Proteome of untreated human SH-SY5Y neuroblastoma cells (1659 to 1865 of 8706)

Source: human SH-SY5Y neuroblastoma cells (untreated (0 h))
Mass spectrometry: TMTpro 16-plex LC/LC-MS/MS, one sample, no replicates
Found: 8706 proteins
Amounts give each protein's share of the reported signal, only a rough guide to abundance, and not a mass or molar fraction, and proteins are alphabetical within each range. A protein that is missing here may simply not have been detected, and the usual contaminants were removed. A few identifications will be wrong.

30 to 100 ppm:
Active breakpoint cluster region-related protein (ABR)
Beta-centractin (ACTR1B)
Acylglycerol kinase, mitochondrial (AGK)
Alkyldihydroxyacetonephosphate synthase, peroxisomal (AGPS)
Protein ELYS (AHCTF1)
AP-2 complex subunit mu (AP2M1)
Rho guanine nucleotide exchange factor 1 (ARHGEF1)
Activating transcription factor 7-interacting protein 1 (ATF7IP)
ATP synthase peripheral stalk subunit b, mitochondrial (ATP5PB)
V-type proton ATPase subunit F (ATP6V1F)
cDNA FLJ51007, highly similar to DnaJ homolog subfamily B member 6 (B4DNN5)
cDNA FLJ56561 (B4E2S3)
BRISC and BRCA1-A complex member 1 (BABAM1)
Brain acid soluble protein 1 (BASP1)
Dual E2 ubiquitin-conjugating enzyme/E3 ubiquitin-protein ligase BIRC6 (BIRC6)
Bromodomain-containing protein 4 (BRD4)
Calmodulin-regulated spectrin-associated protein 2 (CAMSAP2)
Chromobox protein homolog 3 (CBX3)
Cell division cycle and apoptosis regulator protein 1 (CCAR1)
Mitochondrial potassium channel (CCDC51)
Coiled-coil domain-containing protein 91 (CCDC91)
Cell division cycle protein 27 homolog (CDC27)
Pre-mRNA-processing factor 17 (CDC40)
Serine/threonine-protein kinase MRCK beta (CDC42BPB)
Cyclin-dependent kinase 13 (CDK13)
CDK5 regulatory subunit-associated protein 3 (CDK5RAP3)
Cyclin-dependent kinase 6 (CDK6)
Centromere protein V (CENPV)
Centrin-2 (CETN2)
Chromatin assembly factor 1 subunit A (CHAF1A)
Chromodomain-helicase-DNA-binding protein 5 (CHD5)
CLIP-associating protein 2 (CLASP2)
Chloride intracellular channel protein 4 (CLIC4)
ATP-dependent clpX-like chaperone, mitochondrial (CLPX)
Clustered mitochondria protein homolog (CLUH)
Coilin (COIL)
Complexin-1 (CPLX1)
Adapter molecule crk (CRK)
Tyrosine-protein kinase CSK (CSK)
CTD small phosphatase-like protein 2 (CTDSPL2)
Catenin alpha-1 (CTNNA1)
CTP synthase 2 (CTPS2)
RNA polymerase-associated protein CTR9 homolog (CTR9)
Cullin-4B (CUL4B)
Protein CutA (CUTA)
Acyl-CoA-binding protein (DBI)
Dynactin subunit 3 (DCTN3)
Neuronal migration protein doublecortin (DCX)
L-xylulose reductase (DCXR)
Probable ATP-dependent RNA helicase DDX56 (DDX56)
Dihydrofolate reductase (DHFR)
Disks large homolog 1 (DLG1)
5-hydroxymethyl-dUMP N-hydrolase (DNPH1)
Zinc finger protein ubi-d4 (DPF2)
EH domain-containing protein 1 (EHD1)
Translation initiation factor eIF2B subunit beta (EIF2B2)
Eukaryotic translation initiation factor 3 subunit B (EIF3B)
Eukaryotic translation initiation factor 4 gamma 2 (EIF4G2)
Eukaryotic translation initiation factor 5 (EIF5)
Enolase-phosphatase E1 (ENOPH1)
Transcription and mRNA export factor ENY2 (ENY2)
EPM2A-interacting protein 1 (EPM2AIP1)
Epidermal growth factor receptor substrate 15-like 1 (EPS15L1)
Endoplasmic reticulum-Golgi intermediate compartment protein 3 (ERGIC3)
Endoplasmic reticulum resident protein 29 (ERP29)
Exocyst complex component 2 (EXOC2)
RNA 2'-O-methyltransferase FBLL1 (FBLL1)
FAD synthase (FLAD1)
Formin-binding protein 4 (FNBP4)
Gem-associated protein 4 (GEMIN4)
GRB10-interacting GYF protein 2 (GIGYF2)
Glycine dehydrogenase (decarboxylating), mitochondrial (GLDC)
Glutaredoxin-3 (GLRX3)
Glucosamine-6-phosphate deaminase 1 (GNPDA1)
N-acetylglucosamine-6-sulfatase (GNS)
Golgi membrane protein 1 (GOLM1)
G-protein-signaling modulator 1 (GPSM1)
Eukaryotic peptide chain release factor GTP-binding subunit ERF3B (GSPT2)
E3 ubiquitin-protein ligase HECTD1 (HECTD1)
High mobility group protein B2 (HMGB2)
Heterochromatin protein 1-binding protein 3 (HP1BP3)
Hippocalcin-like protein 1 (HPCAL1)
Hypoxanthine-guanine phosphoribosyltransferase (HPRT1)
Heat shock 70 kDa protein 4L (HSPA4L)
Cation-independent mannose-6-phosphate receptor (IGF2R)
Integrator complex subunit 11 (INTS11)
Inositol 1,4,5-trisphosphate-gated calcium channel ITPR1 (ITPR1)
PCAF_N domain-containing protein (K7ERQ8)
Kinesin-like protein KIF1A (KIF1A)
Kinesin-like protein KIF3B (KIF3B)
Importin subunit alpha-1 (KPNA2)
Neural cell adhesion molecule L1 (L1CAM)
Ragulator complex protein LAMTOR3 (LAMTOR3)
RNA polymerase-associated protein LEO1 (LEO1)
Putative RNA-binding protein Luc7-like 1 (LUC7L)
Acyl-protein thioesterase 2 (LYPLA2)
Lysophospholipase-like protein 1 (LYPLAL1)
Amine oxidase [flavin-containing] B (MAOB)
Microtubule-associated protein 1S (MAP1S)
Microtubule-associated protein RP/EB family member 3 (MAPRE3)
Serine/threonine-protein kinase MARK2 (MARK2)
Malignant T-cell-amplified sequence 1 (MCTS1)
NADP-dependent malic enzyme (ME1)
LRP chaperone MESD (MESD)
Mitochondrial genome maintenance exonuclease 1 (MGME1)
Glutathione S-transferase 3, mitochondrial (MGST3)
Proliferation marker protein Ki-67 (MKI67)
Double-strand break repair protein MRE11 (MRE11)
Large ribosomal subunit protein uL13m (MRPL13)
Large ribosomal subunit protein mL44 (MRPL44)
Large ribosomal subunit protein mL48 (MRPL48)
Large ribosomal subunit protein bL9m (MRPL9)
Small ribosomal subunit protein mS23 (MRPS23)
Small ribosomal subunit protein mS27 (MRPS27)
Unconventional myosin-Ic (MYO1C)
NAC-alpha domain-containing protein 1 (NACAD)
NADH dehydrogenase [ubiquinone] iron-sulfur protein 4, mitochondrial (NDUFS4)
Nestin (NES)
MKI67 FHA domain-interacting nucleolar phosphoprotein (NIFK)
Nucleolar protein 10 (NOL10)
Nucleolar protein 6 (NOL6)
Polynucleotide 5'-hydroxyl-kinase NOL9 (NOL9)
28S rRNA (cytosine-C(5))-methyltransferase (NSUN5)
NudC domain-containing protein 3 (NUDCD3)
Nuclear pore complex protein Nup155 (NUP155)
Nuclear transport factor 2 (NUTF2)
UDP-N-acetylglucosamine--peptide N-acetylglucosaminyltransferase 110 kDa subunit (OGT)
Ubiquitin thioesterase OTUB1 (OTUB1)
Deubiquitinase OTUD6B (OTUD6B)
Oxidase (Cytochrome c) assembly 1-like (OXA1L)
Polyadenylate-binding protein-interacting protein 1 (PAIP1)
Phosphoenolpyruvate carboxykinase [GTP], mitochondrial (PCK2)
28 kDa heat- and acid-stable phosphoprotein (PDAP1)
Phosducin-like protein 3 (PDCL3)
Phosphatidylinositol 5-phosphate 4-kinase type-2 beta (PIP4K2B)
Pogo transposable element with ZNF domain (POGZ)
DNA-directed RNA polymerase I subunit RPA49 (POLR1E)
DNA-directed RNA polymerase II subunit RPB3 (POLR2C)
PRA1 family protein 2 (PRAF2)
Protein arginine N-methyltransferase 5 (PRMT5)
U4/U6 small nuclear ribonucleoprotein Prp31 (PRPF31)
Peroxiredoxin-like 2A (PRXL2A)
PSME3-interacting protein (PSME3IP1)
Pumilio homolog 1 (PUM1)
Pseudouridylate synthase 1 homolog (PUS1)
Prothymosin alpha (Q7Z4R6)
Ras-related protein Rab-39B (RAB39B)
Ras-related protein Rab-5A (RAB5A)
Ras-related protein Rab-5C (RAB5C)
E3 ubiquitin-protein ligase RAD18 (RAD18)
RNA-binding Raly-like protein (RALYL)
Ras-related protein Rap-1A (RAP1A)
RNA-binding protein 8A (RBM8A)
REST corepressor 2 (RCOR2)
E3 ubiquitin-protein ligase RING2 (RNF2)
E3 ubiquitin-protein ligase BRE1B (RNF40)
Ribosome production factor 2 homolog (RPF2)
Regulation of nuclear pre-mRNA domain-containing protein 1A (RPRD1A)
Small ribosomal subunit protein eS21 (RPS21)
Phosphatidylinositol-3-phosphatase SAC1 (SACM1L)
Deoxynucleoside triphosphate triphosphohydrolase SAMHD1 (SAMHD1)
Secretogranin-3 (SCG3)
Septin-5 (SEPTIN5)
S-phase kinase-associated protein 1 (SKP1)
Sorting nexin-27 (SNX27)
Son of sevenless homolog 1 (SOS1)
Signal peptidase complex subunit 3 (SPCS3)
Msx2-interacting protein (SPEN)
Serine palmitoyltransferase 1 (SPTLC1)
S1 RNA-binding domain-containing protein 1 (SRBD1)
Serine/arginine-rich splicing factor 11 (SRSF11)
Single-stranded DNA-binding protein, mitochondrial (SSBP1)
Translocon-associated protein subunit gamma (SSR3)
Signal transducing adapter molecule 1 (STAM)
Serine/threonine-protein kinase 24 (STK24)
Serine/threonine-protein kinase 26 (STK26)
Succinate--CoA ligase [ADP/GDP-forming] subunit alpha, mitochondrial (SUCLG1)
Protein SGT1 homolog (SUGT1)
Synaptopodin (SYNPO)
Synaptopodin-2 (SYNPO2)
Synaptotagmin-1 (SYT1)
Transcription initiation factor TFIID subunit 10 (TAF10)
TRPM8 channel-associated factor 1 (TCAF1)
Alpha-globin transcription factor CP2 (TFCP2)
Transmembrane protein 119 (TMEM119)
Mitochondrial import receptor subunit TOM34 (TOMM34)
tRNA methyltransferase 10 homolog C (TRMT10C)
Thioredoxin domain-containing protein 9 (TXNDC9)
Ubiquitin-like modifier-activating enzyme 6 (UBA6)
Homo sapiens coiled-coil domain containing 168 (CCDC168), mRNA. (uc001vpm.3)
UTP--glucose-1-phosphate uridylyltransferase (UGP2)
Cytochrome b-c1 complex subunit Rieske, mitochondrial (UQCRFS1)
Putative cytochrome b-c1 complex subunit Rieske-like protein 1 (UQCRFS1P1)
Unconventional prefoldin RPB5 interactor 1 (URI1)
Ubiquitin carboxyl-terminal hydrolase 7 (USP7)
U3 small nucleolar RNA-associated protein 18 homolog (UTP18)
Vacuolar protein sorting-associated protein 35 (VPS35)
Tryptophan--tRNA ligase, cytoplasmic (WARS1)
Ribosome biogenesis protein WDR12 (WDR12)
WD repeat domain phosphoinositide-interacting protein 3 (WDR45B)
Pre-mRNA-splicing regulator WTAP (WTAP)
Exportin-7 (XPO7)
Tyrosine--tRNA ligase, mitochondrial (YARS2)
YTH domain-containing family protein 3 (YTHDF3)
Zinc finger CCCH domain-containing protein 6 (ZC3H6)
Zinc finger MYM-type protein 2 (ZMYM2)
Zinc finger protein 318 (ZNF318)